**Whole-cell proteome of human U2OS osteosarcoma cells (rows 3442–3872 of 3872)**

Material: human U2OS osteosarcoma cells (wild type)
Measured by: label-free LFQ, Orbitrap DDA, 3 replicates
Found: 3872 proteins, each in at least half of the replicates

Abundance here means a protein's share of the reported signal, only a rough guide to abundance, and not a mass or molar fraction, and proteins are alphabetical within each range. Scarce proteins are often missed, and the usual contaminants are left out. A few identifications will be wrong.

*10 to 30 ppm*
Gene name,Description
ABCC1,Multidrug resistance-associated protein 1
ABHD16A,Phosphatidylserine lipase ABHD16A
ACY1,Aminoacylase-1
ADAM9,Disintegrin and metalloproteinase domain-containing protein 9
AKAP1,"A-kinase anchor protein 1, mitochondrial"
ALAD,Delta-aminolevulinic acid dehydratase
ALDH4A1,"Delta-1-pyrroline-5-carboxylate dehydrogenase, mitochondrial"
ANAPC1,Anaphase-promoting complex subunit 1
AP5B1,AP-5 complex subunit beta-1
AP5Z1,AP-5 complex subunit zeta-1
ARAP3,"Arf-GAP with Rho-GAP domain, ANK repeat and PH domain-containing protein 3"
ARFGAP3,ADP-ribosylation factor GTPase-activating protein 3
ARFGEF2,Brefeldin A-inhibited guanine nucleotide-exchange protein 2
ARHGAP29,Rho GTPase-activating protein 29
ARHGEF7,Rho guanine nucleotide exchange factor 7
ARK2N,Protein ARK2N
ARMC10,Armadillo repeat-containing protein 10
ARNT,Aryl hydrocarbon receptor nuclear translocator
ARPP19,cAMP-regulated phosphoprotein 19
ASAP1,"Arf-GAP with SH3 domain, ANK repeat and PH domain-containing protein 1"
ASCC3,Activating signal cointegrator 1 complex subunit 3
ATP2B1,Plasma membrane calcium-transporting ATPase 1
BACC1,BPTF-associated chromatin complex component 1
BAG5,BAG family molecular chaperone regulator 5
BCAM,Basal cell adhesion molecule
BCAR1,Breast cancer anti-estrogen resistance protein 1
BNIP2/ATCAY,BCL2/adenovirus E1B 19 kDa protein-interacting protein 2
BORCS5,BLOC-1-related complex subunit 5
BTAF1,TATA-binding protein-associated factor 172
C12orf57,Protein C10
C2orf49,Ashwin
CACTIN,Splicing factor Cactin
CBX8,Chromobox protein homolog 8
CCDC137,Coiled-coil domain-containing protein 137
CCDC9,Coiled-coil domain-containing protein 9
CCNB2,G2/mitotic-specific cyclin-B2
CD63,CD63 antigen
CDC34,Ubiquitin-conjugating enzyme E2 R1
CDCA5,Sororin
CDIPT,CDP-diacylglycerol--inositol 3-phosphatidyltransferase
CDK5RAP1,Mitochondrial tRNA methylthiotransferase CDK5RAP1
CENPM,Centromere protein M
CEP131,Centrosomal protein of 131 kDa
CEP41,Centrosomal protein of 41 kDa
CETN2,Centrin-2
CHCHD5,Coiled-coil-helix-coiled-coil-helix domain-containing protein 5
CHD1/CHD2,Chromodomain-helicase-DNA-binding protein 1
CKAP2,Cytoskeleton-associated protein 2
CMBL,Carboxymethylenebutenolidase homolog
CNOT2,CCR4-NOT transcription complex subunit 2
COA7,Cytochrome c oxidase assembly factor 7
COG5,Conserved oligomeric Golgi complex subunit 5
COMMD1,COMM domain-containing protein 1
COMTD1,Catechol O-methyltransferase domain-containing protein 1
COQ3,"Ubiquinone biosynthesis O-methyltransferase, mitochondrial"
COQ8B,"Atypical kinase COQ8B, mitochondrial"
CRADD,Death domain-containing protein CRADD
CRELD1,Protein disulfide isomerase CRELD1
CTSL,Procathepsin L
CUL7,Cullin-7
CWC22,Pre-mRNA-splicing factor CWC22 homolog
CYFIP2,Cytoplasmic FMR1-interacting protein 2
CYRIA,CYFIP-related Rac1 interactor A
DAB2,Disabled homolog 2
DDX52,Probable ATP-dependent RNA helicase DDX52
DENND10/DENND10P1,DENN domain-containing protein 10
DGAT1,Diacylglycerol O-acyltransferase 1
DHX37,Probable ATP-dependent RNA helicase DHX37
DIP2B,Disco-interacting protein 2 homolog B
DNAJC1,DnaJ homolog subfamily C member 1
DNMBP,Dynamin-binding protein
DPCD,Protein DPCD
DPH1,2-(3-amino-3-carboxypropyl)histidine synthase subunit 1
DPP9,Dipeptidyl peptidase 9
DPYSL4,Dihydropyrimidinase-related protein 4
DUS3L,tRNA-dihydrouridine(47) synthase [NAD(P)(+)]-like
DUSP9,Dual specificity protein phosphatase 9
ECSIT,"Evolutionarily conserved signaling intermediate in Toll pathway, mitochondrial"
ECT2,Protein ECT2
EHD2,EH domain-containing protein 2
EHHADH,Peroxisomal bifunctional enzyme
ELMO2,Engulfment and cell motility protein 2
ELP2,Elongator complex protein 2
EML3,Echinoderm microtubule-associated protein-like 3
ENDOD1,Endonuclease domain-containing 1 protein
ENY2,Transcription and mRNA export factor ENY2
EPB41,Protein 4.1
EPN1,Epsin-1
EPN2,Epsin-2
EPS8L2,Epidermal growth factor receptor kinase substrate 8-like protein 2
ERCC3,General transcription and DNA repair factor IIH helicase/translocase subunit XPB
ERCC4,DNA repair endonuclease XPF
ERF,ETS domain-containing transcription factor ERF
ESF1,ESF1 homolog
EXOC6B,Exocyst complex component 6B
EYA3,Protein phosphatase EYA3
FAS,Tumor necrosis factor receptor superfamily member 6
FIP1L1,Pre-mRNA 3'-end-processing factor FIP1
FKBP15,FK506-binding protein 15
FLYWCH2,FLYWCH family member 2
FTSJ1,tRNA (cytidine(32)/guanosine(34)-2'-O)-methyltransferase
FYCO1,FYVE and coiled-coil domain-containing protein 1
GAN,Gigaxonin
GBP2,Guanylate-binding protein 2
GCDH,"Glutaryl-CoA dehydrogenase, mitochondrial"
GCFC2,Intron Large complex component GCFC2
GDAP1,Ganglioside-induced differentiation-associated protein 1
GEMIN6,Gem-associated protein 6
GID8,Glucose-induced degradation protein 8 homolog
GINS4,DNA replication complex GINS protein SLD5
GJA1,Gap junction alpha-1 protein
GMPR2,GMP reductase 2
GNB4,Guanine nucleotide-binding protein subunit beta-4
GOLGA2,Golgin subfamily A member 2
GOLGA7,Golgin subfamily A member 7
GPATCH4,G patch domain-containing protein 4
GPC6/GPC4,Glypican-6
GPT2,Alanine aminotransferase 2
GPX1,Glutathione peroxidase 1
GRPEL2,"GrpE protein homolog 2, mitochondrial"
GTF2E2,Transcription initiation factor IIE subunit beta
GUK1,Guanylate kinase
HAX1,HCLS1-associated protein X-1
HDAC3,Histone deacetylase 3
HDDC2,5'-deoxynucleotidase HDDC2
HEBP2,Heme-binding protein 2
HELLS,Lymphoid-specific helicase
HSPA12A,Heat shock 70 kDa protein 12A
HSPB8,Heat shock protein beta-8
IFRD2,Interferon-related developmental regulator 2
IFT27,Intraflagellar transport protein 27 homolog
IFT74,Intraflagellar transport protein 74 homolog
IKBKG,NF-kappa-B essential modulator
INPP5K,Inositol polyphosphate 5-phosphatase K
IRF2BP1,Interferon regulatory factor 2-binding protein 1
IRGQ,Immunity-related GTPase family Q protein
ISY1,Pre-mRNA-splicing factor ISY1 homolog
ITSN2,Intersectin-2
JUND,Transcription factor JunD
KANK2,KN motif and ankyrin repeat domain-containing protein 2
KCMF1,E3 ubiquitin-protein ligase KCMF1
KIF1B,Kinesin-like protein KIF1B
KLC4,Kinesin light chain 4
KRI1,Protein KRI1 homolog
KTI12,Protein KTI12 homolog
LAMC2,Laminin subunit gamma-2
LEMD3,Inner nuclear membrane protein Man1
LMO7,LIM domain only protein 7
MAGED1,Melanoma-associated antigen D1
MALSU1,Mitochondrial assembly of ribosomal large subunit protein 1
MAP3K2,Mitogen-activated protein kinase kinase kinase 2
MAP3K7,Mitogen-activated protein kinase kinase kinase 7
MECP2,Methyl-CpG-binding protein 2
MED16,Mediator of RNA polymerase II transcription subunit 16
MED29,Mediator of RNA polymerase II transcription subunit 29
MEN1,Menin
MGST3,"Glutathione S-transferase 3, mitochondrial"
MICAL2,[F-actin]-monooxygenase MICAL2
MIPEP,Mitochondrial intermediate peptidase
MLST8,Target of rapamycin complex subunit LST8
MNAT1,CDK-activating kinase assembly factor MAT1
MPI,Mannose-6-phosphate isomerase
MPRIP,Myosin phosphatase Rho-interacting protein
MRI1,Methylthioribose-1-phosphate isomerase
MRPL21,Large ribosomal subunit protein bL21m
MRPS14,Small ribosomal subunit protein uS14m
MRTFA,Myocardin-related transcription factor A
MTR,Methionine synthase
MYO18A,Unconventional myosin-XVIIIa
MYO5B,Unconventional myosin-Vb
MYO9B,Unconventional myosin-IXb
MZT1,Mitotic-spindle organizing protein 1
NBAS,NBAS subunit of NRZ tethering complex
NBN,Nibrin
NCOR2,Nuclear receptor corepressor 2
NDUFA7,NADH dehydrogenase [ubiquinone] 1 alpha subcomplex subunit 7
NDUFA8,NADH dehydrogenase [ubiquinone] 1 alpha subcomplex subunit 8
NDUFAF2,NADH dehydrogenase [ubiquinone] 1 alpha subcomplex assembly factor 2
NDUFV2,"NADH dehydrogenase [ubiquinone] flavoprotein 2, mitochondrial"
NEDD1,Protein NEDD1
NELFE,Negative elongation factor E
NEPRO,Nucleolus and neural progenitor protein
NIPBL,Nipped-B-like protein
NMD3,60S ribosomal export protein NMD3
NPM3,Nucleoplasmin-3
NR2C2AP,Nuclear receptor 2C2-associated protein
NR3C1,Glucocorticoid receptor
NUBP2,Cytosolic Fe-S cluster assembly factor NUBP2
OVCA2,Esterase OVCA2
PAF1,RNA polymerase II-associated factor 1 homolog
PAK1IP1,p21-activated protein kinase-interacting protein 1
PARD3,Partitioning defective 3 homolog
PARP14,Protein mono-ADP-ribosyltransferase PARP14
PDCD4,Programmed cell death protein 4
PDE12,"2',5'-phosphodiesterase 12"
PDLIM2,PDZ and LIM domain protein 2
PDRG1,p53 and DNA damage-regulated protein 1
PDZD11,PDZ domain-containing protein 11
PHACTR4,Phosphatase and actin regulator 4
PHKB,Phosphorylase b kinase regulatory subunit beta
PIH1D1,PIH1 domain-containing protein 1
PIK3R4,Phosphoinositide 3-kinase regulatory subunit 4
PINX1,PIN2/TERF1-interacting telomerase inhibitor 1
PIP4K2B,Phosphatidylinositol 5-phosphate 4-kinase type-2 beta
PIR,Pirin
PLEKHA5,Pleckstrin homology domain-containing family A member 5
PMM1,Phosphomannomutase 1
PMS2,Mismatch repair endonuclease PMS2
POU2F1,"POU domain, class 2, transcription factor 1"
PPA2,"Inorganic pyrophosphatase 2, mitochondrial"
PPAN,Suppressor of SWI4 1 homolog
PPHLN1,Periphilin-1
PRKD2,Serine/threonine-protein kinase D2
PSMB10,Proteasome subunit beta type-10
PSMF1,Proteasome inhibitor PI31 subunit
PTGFRN,Prostaglandin F2 receptor negative regulator
PTGR3,Prostaglandin reductase 3
PTPMT1,Phosphatidylglycerophosphatase and protein-tyrosine phosphatase 1
RABEP2,Rab GTPase-binding effector protein 2
RANBP6,Ran-binding protein 6
RASAL2,Ras GTPase-activating protein nGAP
RBBP6,E3 ubiquitin-protein ligase RBBP6
RBFOX1/RBFOX2/RBFOX3,RNA binding protein fox-1 homolog 1
RBM27,RNA-binding protein 27
RBM42,RNA-binding protein 42
RBM4B,RNA-binding protein 4B
RBM5/RBM6,RNA-binding protein 5
RECQL4,ATP-dependent DNA helicase Q4
RFX1,MHC class II regulatory factor RFX1
RIOX2,Ribosomal oxygenase 2
RIPOR1,Rho family-interacting cell polarization regulator 1
SCAF1,"Splicing factor, arginine/serine-rich 19"
SCAF11,Protein SCAF11
SCARF2,Scavenger receptor class F member 2
SCFD2,Sec1 family domain-containing protein 2
SCYL2,SCY1-like protein 2
SDC4,Syndecan-4
SEMA7A,Semaphorin-7A
SENP3,Sentrin-specific protease 3
SERPINB5,Serpin B5
SIL1,Nucleotide exchange factor SIL1
SIPA1,Signal-induced proliferation-associated protein 1
SIRT1,NAD-dependent protein deacetylase sirtuin-1
SLC12A4,Solute carrier family 12 member 4
SLC27A4,Long-chain fatty acid transport protein 4
SLC29A1,Equilibrative nucleoside transporter 1
SLFN5,Schlafen family member 5
SMAD4,Mothers against decapentaplegic homolog 4
SNTB2,Beta-2-syntrophin
SNX4,Sorting nexin-4
SOD2,"Superoxide dismutase [Mn], mitochondrial"
SP100,Nuclear autoantigen Sp-100
SPTLC2,Serine palmitoyltransferase 2
SRBD1,S1 RNA-binding domain-containing protein 1
STIM1,Stromal interaction molecule 1
STK39,STE20/SPS1-related proline-alanine-rich protein kinase
STK4,Serine/threonine-protein kinase 4
STX16,Syntaxin-16
STX18,Syntaxin-18
STX4,Syntaxin-4
STX8,Syntaxin-8
SV2A,Synaptic vesicle glycoprotein 2A
SYAP1,Synapse-associated protein 1
SYNRG,Synergin gamma
TAF2,Transcription initiation factor TFIID subunit 2
TAF9B/TAF9,Transcription initiation factor TFIID subunit 9B
TAP2,Antigen peptide transporter 2
TBC1D2,TBC1 domain family member 2A
TBPL1,TATA box-binding protein-like 1
TCP11L1,T-complex protein 11-like protein 1
TDP2,Tyrosyl-DNA phosphodiesterase 2
TERF2IP,Telomeric repeat-binding factor 2-interacting protein 1
TFB2M,"Dimethyladenosine transferase 2, mitochondrial"
THNSL1,Threonine synthase-like 1
TIA1,Cytotoxic granule associated RNA binding protein TIA1
TIMM8A,Mitochondrial import inner membrane translocase subunit Tim8 A
TMBIM6,Bax inhibitor 1
TOMM6,Mitochondrial import receptor subunit TOM6 homolog
TONSL,Tonsoku-like protein
TPX2,Targeting protein for Xklp2
TRAM1,Translocating chain-associated membrane protein 1
TRIM2,Tripartite motif-containing protein 2
TRIM47,E3 ubiquitin-protein ligase TRIM47
TRIM56,E3 ubiquitin-protein ligase TRIM56
TRIO,Triple functional domain protein
TRIP6,Thyroid receptor-interacting protein 6
TSPAN13,Tetraspanin-13
TTF2,Transcription termination factor 2
TTI2,TELO2-interacting protein 2
UAP1L1,UDP-N-acetylhexosamine pyrophosphorylase-like protein 1
UBE2G1,Ubiquitin-conjugating enzyme E2 G1
UFM1,Ubiquitin-fold modifier 1
UPP1,Uridine phosphorylase 1
USP16,Ubiquitin carboxyl-terminal hydrolase 16
USP28,Ubiquitin carboxyl-terminal hydrolase 28
USP32,Ubiquitin carboxyl-terminal hydrolase 32
UTP11,Probable U3 small nucleolar RNA-associated protein 11
VCPIP1,Deubiquitinating protein VCPIP1
VPS37B,Vacuolar protein sorting-associated protein 37B
WASH3P/WASH2P/WASHC1/…,Putative WAS protein family homolog 3
WDR48,WD repeat-containing protein 48
WDR76,WD repeat-containing protein 76
YRDC,Threonylcarbamoyl-AMP synthase
ZC3H4,Zinc finger CCCH domain-containing protein 4
ZMYND8,MYND-type zinc finger-containing chromatin reader ZMYND8
ZNF316,Zinc finger protein 316
ZNF609,Zinc finger protein 609
ZNF622,Cytoplasmic 60S subunit biogenesis factor ZNF622
ZPR1,Zinc finger protein ZPR1

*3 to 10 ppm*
Symbol,Name
AKT1S1,Proline-rich AKT1 substrate 1
ANKRD40,Ankyrin repeat domain-containing protein 40
ANXA8L1/ANXA8,Annexin A8-like protein 1
APTX,Aprataxin
ARVCF,Splicing regulator ARVCF
ASDURF,ASNSD1 upstream open reading frame protein
C2CD5,C2 domain-containing protein 5
CAMK2D,Calcium/calmodulin-dependent protein kinase type II subunit delta
CC2D1B,Coiled-coil and C2 domain-containing protein 1B
CCDC88A,Girdin
CCDC9B,Coiled-coil domain-containing protein 9B
CHCHD6,MICOS complex subunit MIC25
CLIP2,CAP-Gly domain-containing linker protein 2
CMC1,COX assembly mitochondrial protein homolog
CSTF2T,Cleavage stimulation factor subunit 2 tau variant
CTTNBP2NL,CTTNBP2 N-terminal-like protein
DAXX,Death domain-associated protein 6
DCAF8L2/DCAF8L1,DDB1- and CUL4-associated factor 8-like protein 2
DDX55,ATP-dependent RNA helicase DDX55
DNAJC5,DnaJ homolog subfamily C member 5
DPP7,Dipeptidyl peptidase 2
EIF1AD,Probable RNA-binding protein EIF1AD
ENPP4/ENPP7,Bis(5'-adenosyl)-triphosphatase ENPP4
FAM107B,Protein FAM107B
FCHSD2,F-BAR and double SH3 domains protein 2
FYTTD1,UAP56-interacting factor
GHDC,GH3 domain-containing protein
GINS2,DNA replication complex GINS protein PSF2
GINS3,DNA replication complex GINS protein PSF3
GLE1,mRNA export factor GLE1
HLCS,Biotin--protein ligase
HMOX1,Heme oxygenase 1
ISG20L2,Interferon-stimulated 20 kDa exonuclease-like 2
ITGB5,Integrin beta-5
IWS1,Protein IWS1 homolog
KCTD5,BTB/POZ domain-containing protein KCTD5
KLHL22,Kelch-like protein 22
KNL1,Outer kinetochore KNL1 complex subunit KNL1
LAMB2,Laminin subunit beta-2
LCP1,Plastin-2
LRRC20,Leucine-rich repeat-containing protein 20
MED1,Mediator of RNA polymerase II transcription subunit 1
MED4,Mediator of RNA polymerase II transcription subunit 4
METTL16,RNA N(6)-adenosine-methyltransferase METTL16
MPHOSPH8,M-phase phosphoprotein 8
MRPL14,Large ribosomal subunit protein uL14m
MRPL50,Large ribosomal subunit protein mL50
MRPS18A,Large ribosomal subunit protein mL66
MRRF,"Ribosome-recycling factor, mitochondrial"
MSI2,RNA-binding protein Musashi homolog 2
MTFR1L,Mitochondrial fission regulator 1-like
NAA30,N-alpha-acetyltransferase 30
NCAPD3,Condensin-2 complex subunit D3
NCK1,SH2/SH3 adapter protein NCK1
NFKBIE,NF-kappa-B inhibitor epsilon
NHSL3,NHS-like protein 3
NOL8,Nucleolar protein 8
NOVA2,RNA-binding protein Nova-2
NVL,Nuclear valosin-containing protein-like
PBDC1,Protein PBDC1
PEX16,Peroxisomal membrane protein PEX16
PHPT1,14 kDa phosphohistidine phosphatase
PIP4P1,"Type 1 phosphatidylinositol 4,5-bisphosphate 4-phosphatase"
PLCB2,"1-phosphatidylinositol 4,5-bisphosphate phosphodiesterase beta-2"
PMF1,Polyamine-modulated factor 1
POLR1F,DNA-directed RNA polymerase I subunit RPA43
POMGNT2,"Protein O-linked-mannose beta-1,4-N-acetylglucosaminyltransferase 2"
PPIG,Peptidyl-prolyl cis-trans isomerase G
PRKAB1,5'-AMP-activated protein kinase subunit beta-1
PROCR,Endothelial protein C receptor
PRPF39,Pre-mRNA-processing factor 39
Q6ZSR9,Uncharacterized protein FLJ45252
RABEP1,Rab GTPase-binding effector protein 1
RAD51AP1,RAD51-associated protein 1
RASA4/RASA4B,Ras GTPase-activating protein 4
RBBP9,Serine hydrolase RBBP9
RBM33,RNA-binding protein 33
RBMX2,"RNA-binding motif protein, X-linked 2"
REPIN1,DNA-binding protein REPIN1
RIMKLB,Beta-citrylglutamate synthase B
RNF14,E3 ubiquitin-protein ligase RNF14
SBNO1,Protein strawberry notch homolog 1
SPAST,Spastin
SPNS1,Protein spinster homolog 1
STAG1,Cohesin subunit SA-1
STAT5B,Signal transducer and activator of transcription 5B
SUGP1,SURP and G-patch domain-containing protein 1
SULT1A2/SULT1A1,Sulfotransferase 1A2
SVIL,Supervillin
TAF7,Transcription initiation factor TFIID subunit 7
TARBP2,RISC-loading complex subunit TARBP2
TCIRG1,V-type proton ATPase 116 kDa subunit a 3
TEX30,Testis-expressed protein 30
TGFB1I1,Transforming growth factor beta-1-induced transcript 1 protein
TGIF2LY/TGIF2LX,Homeobox protein TGIF2LY
THAP11,THAP domain-containing protein 11
TRADD,Tumor necrosis factor receptor type 1-associated DEATH domain protein
TRIAP1,TP53-regulated inhibitor of apoptosis 1
UBAP1,Ubiquitin-associated protein 1
UBE3C,Ubiquitin-protein ligase E3C
UBL4A,Ubiquitin-like protein 4A
UBL7,Ubiquitin-like protein 7
UBR7,Putative E3 ubiquitin-protein ligase UBR7
URGCP,Up-regulator of cell proliferation
USP13,Ubiquitin carboxyl-terminal hydrolase 13
VPS53,Vacuolar protein sorting-associated protein 53 homolog
WASF2,Actin-binding protein WASF2
WBP2,WW domain-binding protein 2
WDR13,WD repeat-containing protein 13
WDR89,WD repeat-containing protein 89
WIPF2,WAS/WASL-interacting protein family member 2
YJU2,Splicing factor YJU2
ZBTB7A,Zinc finger and BTB domain-containing protein 7A
ZFP36L1,mRNA decay activator protein ZFP36L1
ZYG11B,Protein zyg-11 homolog B

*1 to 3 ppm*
Gene,Protein
AGA,N(4)-(beta-N-acetylglucosaminyl)-L-asparaginase
BCL10,B-cell lymphoma/leukemia 10
CUEDC1,CUE domain-containing protein 1
IRF2BPL,Probable E3 ubiquitin-protein ligase IRF2BPL
PRCC,Proline-rich protein PRCC
TRIM22,E3 ubiquitin-protein ligase TRIM22
TSPYL2,Testis-specific Y-encoded-like protein 2